# Homo sapiens HEL-S-5 (N-acyl-aliphatic-L-amino acid amidohydrolase)

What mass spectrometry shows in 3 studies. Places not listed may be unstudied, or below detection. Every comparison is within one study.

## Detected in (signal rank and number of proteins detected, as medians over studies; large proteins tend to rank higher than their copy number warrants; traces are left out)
blood platelets  no. 1400 of 4100 (1 study)
AML cells  no. 3200 of 5700 (1 study)
T24 cells  no. 3900 of 5700 (1 study)